# Mus musculus Tia1 – Cytotoxic granule associated RNA binding protein TIA1

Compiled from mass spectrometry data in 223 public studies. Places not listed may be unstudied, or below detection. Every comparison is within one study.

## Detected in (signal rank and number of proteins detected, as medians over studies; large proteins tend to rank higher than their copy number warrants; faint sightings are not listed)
mIMCD3 cells; rank 510 of 5400 (1 study)
pancreatic epithelial cells; rank 710 of 5400 (1 study)
cortical GFP-negative cells; rank 760 of 4700 (1 study)
thymus; rank 1000 of 7800 (3 studies, 740 to 2100)
neocortex; rank 850 of 5100 (1 study)
embryonic cerebral cortex; rank 1000 of 6200 (2 studies, 860 to 1200)
neuroblastoma tumor; rank 1400 of 8200 (2 studies, 1200 to 1700)
B16 cells; rank 1300 of 5600 (1 study)
pericytes; rank 1200 of 5000 (1 study)
small cell lung cancer cells; rank 1400 of 5700 (1 study)
neural progenitor cells; rank 1300 of 4600 (2 studies, 920 to 1600)
forebrain excitatory neurons; rank 1300 of 4700 (1 study)
cancer-associated fibroblasts; rank 1400 of 5500 (1 study)
leukemia stem cells; rank 1500 of 6100 (2 studies, 1300 to 1600)
cortical neurons (Mus musculus with West Nile virus); rank 1400 of 4800 (1 study)
bone marrow pro/pre-B cells; rank 1300 of 4200 (1 study)
kidney glomerulus; rank 1900 of 8800 (1 study)
skin fibroblasts; rank 1500 of 5400 (1 study)
pre-B cells; rank 1200 of 3100 (1 study)
MEF cells; rank 1500 of 5100 (1 study)
LLC cells; rank 1600 of 5500 (1 study)
neural stem cells; rank 1400 of 4000 (3 studies, 1400 to 2200)
glomerulus; rank 2000 of 7400 (2 studies, 1400 to 2600)
induced regulatory T cells; rank 1400 of 3800 (1 study)
cerebellum; rank 1800 of 6000 (5 studies, 1100 to 2500)
retinal progenitor cells; rank 1800 of 4700 (1 study)
Th17 cells; rank 2100 of 6000 (1 study)
muscle stem cells; rank 2100 of 5900 (2 studies, 1700 to 2500)
Th2 cells; rank 2300 of 7200 (2 studies, 1700 to 3000)
cytotoxic T cells; rank 2300 of 6600 (5 studies, 1900 to 4100)
pluripotent stem cells; rank 2300 of 7000 (1 study)
somites; rank 2500 of 7500 (1 study)
anterior presomitic mesoderm; rank 2500 of 7500 (1 study)
T cells; rank 2400 of 6800 (2 studies, 1400 to 3400)
naive CD4+ T cells; rank 2000 of 4500 (1 study)
blood progenitor cells; rank 2700 of 8300 (1 study)
ovary; rank 2600 of 7900 (1 study)
hematopoietic progenitor cells; rank 2600 of 6600 (1 study)
activated B cells; rank 2800 of 7800 (2 studies, 2000 to 3600)
colon (Mus musculus with Citrobacter rodentium); rank 2200 of 4700 (1 study)
jejunum; rank 2800 of 7600 (2 studies, 870 to 4700)
posterior presomitic mesoderm; rank 2700 of 7400 (1 study)
naive CD8+ T cells; rank 2200 of 4700 (2 studies, 1600 to 2800)
cortical cultures (Mus musculus with Human alphaherpesvirus 1); rank 2100 of 4100 (1 study)
Hoxb8-FL cells; rank 1700 of 2600 (1 study)
hippocampus; rank 2700 of 6700 (8 studies, middle half 2400 to 3100)
embryonic fibroblasts; rank 2700 of 6700 (15 studies, middle half 2200 to 3200)
lung tumor; rank 2400 of 5000 (2 studies, 2200 to 2600)
gastruloids; rank 2500 of 5500 (1 study)
retina; rank 2700 of 5900 (6 studies, 1400 to 4100)
intestinal epithelial cells; rank 3000 of 7300 (1 study)
colon; rank 3200 of 8200 (4 studies, 2600 to 3900)
cortical cultures; rank 2300 of 4200 (1 study)
CD4+ T cells; rank 3000 of 7100 (7 studies, 2600 to 3700)
cortical neurons; rank 2700 of 5800 (6 studies, 960 to 5100)
dentate gyrus granule cell layer; rank 2200 of 3700 (1 study)
mammary tumor cells; rank 1900 of 2700 (1 study)
spinal cord neural stem cells; rank 2700 of 5400 (1 study)
spleen B cells; rank 2800 of 5900 (2 studies, 2100 to 3500)
granulosa cells; rank 2100 of 3200 (1 study)
Neuro-2a cells; rank 2700 of 5200 (2 studies, 1500 to 3900)
J774A.1 cells; rank 2900 of 5900 (1 study)
BMA3.1A7 cells; rank 2800 of 5500 (1 study)
bone marrow; rank 3300 of 7600 (2 studies, 2200 to 4400)
RAW264.7 cells; rank 3000 of 6200 (1 study)
embryonic stem cells; rank 2700 of 4900 (11 studies, middle half 1500 to 2900)
pancreatic cancer organoids; rank 2700 of 5100 (1 study)
CD8+ T cells; rank 3100 of 6800 (9 studies, middle half 2800 to 3900)
NSC-34 cells; rank 3100 of 6300 (1 study)
tenocytes; rank 3100 of 6200 (1 study)
GT1-7 cells; rank 2500 of 4200 (1 study)
primary myoblasts; rank 3000 of 6000 (1 study)
pancreas; rank 3500 of 7900 (1 study)
bone marrow-derived macrophages; rank 3200 of 6300 (3 studies, 2000 to 4900)
preMegE bone marrow progenitors; rank 2600 of 4200 (1 study)
microglia; rank 3400 of 7200 (4 studies, 2000 to 4500)
astrocytes; rank 3300 of 6800 (2 studies, 3200 to 3400)
B16-F10 cells; rank 3500 of 7400 (1 study)
cortical astrocytes; rank 3300 of 6500 (1 study)
calvarial osteoblasts; rank 2900 of 4800 (1 study)
cerebral cortex; rank 3400 of 6800 (5 studies, 2100 to 4600)
B cells; rank 3300 of 6000 (3 studies, 2300 to 4900)
fibroblasts; rank 3800 of 7900 (1 study)
striatum; rank 3400 of 6500 (3 studies, 3200 to 4300)
brain; rank 3700 of 7600 (10 studies, middle half 3100 to 4700)
podocytes; rank 3700 of 7400 (1 study)
head; rank 3300 of 5800 (1 study)
forearm bone; rank 3500 of 6400 (1 study)
immortalized bone marrow-derived macrophages; rank 3300 of 5700 (2 studies, 3200 to 3400)
embryo head; rank 3800 of 7400 (1 study)
cardiac outflow tract; rank 3600 of 6200 (1 study)
spinal cord macrophages; rank 4100 of 8400 (1 study)
LM3 cells; rank 3500 of 5800 (1 study)
spinal cord stem cell cultures; rank 3200 of 4900 (1 study)
Ba/F3 cells; rank 3400 of 5300 (2 studies, 3100 to 3600)
N9 microglia; rank 3700 of 6300 (1 study)
AML cells; rank 3500 of 5600 (1 study)
Hoxb8 progenitor cells; rank 3200 of 4800 (1 study)
C2C12 cells; rank 4000 of 7200 (1 study)
lung; rank 4400 of 8800 (2 studies, 3100 to 5600)
E0771 cells; rank 3600 of 6000 (1 study)
natural killer cells; rank 3200 of 4600 (1 study)
activated splenocytes; rank 3400 of 5000 (1 study)
NIH-3T3 cells; rank 3600 of 5700 (3 studies, 2000 to 3800)
nucleus accumbens; rank 3500 of 5400 (1 study)
mast cells; rank 3900 of 6600 (1 study)
MutuDC cells; rank 4000 of 6400 (1 study)
spleen; rank 4600 of 8300 (5 studies, 1500 to 5400)
lymph node T cells; rank 4300 of 7000 (1 study)
MH22a cells; rank 4100 of 6300 (1 study)
prefrontal cortex; rank 4200 of 6400 (1 study)
IMG microglial cells; rank 4700 of 7700 (2 studies, 4300 to 5100)
primary neurons; rank 5100 of 9200 (1 study)
femur; rank 4300 of 6200 (1 study)
hippocampal neurons; rank 5000 of 8000 (1 study)
forebrain; rank 5000 of 7600 (1 study)
hippocampal graft (Homo sapiens with Mus musculus); rank 5000 of 7600 (1 study)
Hepa 1-6 cells; rank 5100 of 7800 (1 study)
pancreatic cancer cells; rank 4900 of 7100 (1 study)
testis; rank 5500 of 8600 (3 studies, 2300 to 6900)
glomeruli; rank 6700 of 9700 (1 study)

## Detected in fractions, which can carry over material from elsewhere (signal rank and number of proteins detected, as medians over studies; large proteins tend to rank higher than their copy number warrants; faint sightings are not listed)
iKras PDAC cells, RNA-bound proteins (OOPS interface); rank 480 of 2200 (1 study)
embryonic stem cells, nuclear extract; rank 960 of 3800 (1 study)
embryonic stem cells, chromatin; rank 1900 of 7900 (1 study)
bone marrow, membranes; rank 2500 of 8500 (1 study)

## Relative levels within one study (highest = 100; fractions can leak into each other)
microglia 100, cultured microglia 27, BV-2 cells 8
fractions of neural stem cells: nucleus 100, whole 74, cytosol 48
olfactory bulb 100, cerebellum 78, hippocampus 63, frontal cortex 62, down to tectum 31

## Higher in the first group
rapamycin vs no rapamycin, both with anti-IgM + anti-CD40 + IL-4 [primary B cells from mouse lymph nodes, activated in culture]: 1.8× (n=3)
Clpp knockout plus Lonp1 knockdown vs control [immortalized mouse embryonic fibroblasts]: 1.6× (n=3)
48 h of epiblast-like cell induction vs untreated [mouse embryonic stem cells (E14TG2a) differentiated towards epiblast-like cells]: 2× (n=4)
72 h of epiblast-like cell induction vs untreated [mouse embryonic stem cells (E14TG2a) differentiated towards epiblast-like cells]: 2.7× (n=4)
epiblast-like stem cells (72 h) vs 2iL ground state [mouse E14Tg2a embryonic stem cells]: 1.5× (n=3)
2iL to serum/LIF for 7 days vs 2iL [mouse E14Tg2a embryonic stem cells]: 1.5× (n=3)
epiblast-like cells (48 h differentiation) vs naive embryonic stem cells, both wild type [epiblast-like cells differentiated for 48 h from mouse J1 embryonic stem cells vs naive mouse J1 embryonic stem cells cultured in 2i/LIF]: 1.6× (n=3)
72 h vs 0 h [mouse embryonic stem cell-derived gastruloids]: 1.7× (n=3)
96 h vs 0 h [mouse embryonic stem cell-derived gastruloids]: 1.9× (n=3)
120 h vs 0 h [mouse embryonic stem cell-derived gastruloids]: 2.1× (n=3)
Pam3CSK4 priming then transfected Kdo2-lipid A vs untreated [immortalized bone-marrow-derived macrophages from mice]: quantified only in Primed + Kdo2 (n=3)
hepatocyte Tsc1 knockout vs wild type [livers of adult female mice after 24 h fasting]: 1.5× (n=4)
hepatocyte Tsc1 knockout with RagA GTP vs wild type [livers of adult female mice after 24 h fasting]: 2.5× (n=4)
Pkp2 conditional knockout vs control [right ventricle of mice]: 1.3× (n=5)

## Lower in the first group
LPS + IL-4 stimulation vs naive [primary B cells from mouse lymph nodes, activated in culture]: 1.8× (n=3)
TLR9 ligand added vs none, in wild-type B cells stimulated with anti-IgM and anti-CD40 [splenic CD23+ B cells from mice, purified and stimulated in vitro]: 1.7× (n=4)
TLR9 ligand added vs none, in Rock1 knockout B cells stimulated with anti-IgM and anti-CD40 [splenic CD23+ B cells from mice, purified and stimulated in vitro]: 1.7× (n=4)
anti-IgM + IL-4 (40 h) vs naive [B cells purified from lymph nodes of adult C57BL/6 mice]: 1.5× (n=3)
4 weeks vs 1 week of age [brain of C57BL/6J mice]: 1.7× (n=9)
lysolecithin lesion at 7 dpi vs no injection [corpus callosum of mice]: quantified only in 0 dpi control (n=4)
2i + LIF medium vs serum + LIF medium [chromatin purified by SPACE from 46C mouse embryonic stem cells]: 1.8× (n=2)
2i + LIF medium vs serum + LIF medium [46C mouse embryonic stem cells]: 1.6× (n=2)
4 weeks vs 1 week of age [kidney of C57BL/6J mice]: 4.3× (n=10)
IL-4 and IL-33 vs untreated [cultured primary mouse mast cells]: 1.8× (n=4)
ERK inhibitor (24 h) vs DMSO [primary myoblasts isolated from mouse gastrocnemius muscle and expanded in culture]: 2.2× (n=3)
early diplotene vs late pachytene spermatocytes [sorted male germ cells from mouse testis]: quantified only in Late pachytene (n=3)

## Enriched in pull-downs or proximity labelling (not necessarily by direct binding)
UV cross-linked vs non-cross-linked, wild type [RNA-bound peptides from brain cells of 12-week-old wild-type and R6/2 Huntington's disease model mice]: quantified only in WT UV (n=5)
EU-labelled vs no-EU control, 0 h of NANOG degradation [EU-RNA click-chemistry pull-downs from mouse embryonic stem cells]: quantified only in EU 0 h (n=3)
EU-labelled vs no-EU control, 2 h of NANOG degradation [EU-RNA click-chemistry pull-downs from mouse embryonic stem cells]: quantified only in EU 2 h (n=3)
EU-labelled vs no-EU control, 6 h of NANOG degradation [EU-RNA click-chemistry pull-downs from mouse embryonic stem cells]: quantified only in EU 6 h (n=3)
UV-crosslinked vs non-crosslinked oligo-dT pull-down, normoxia [oligo-dT pull-downs of mRNA-bound proteins from mouse mIMCD-3 cells]: 4.7× (n=4)
UV-crosslinked vs non-crosslinked oligo-dT pull-down, hypoxia [oligo-dT pull-downs of mRNA-bound proteins from mouse mIMCD-3 cells]: 4.6× (n=3)

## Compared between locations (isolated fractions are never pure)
BFP-positive vs reporter-negative cells [FACS-sorted cells from mouse embryonic stem cell-derived gastruloids]: 1.7× lower (n=3)
nucleus vs cytosol [mouse neural stem cells]: 2× higher (n=4)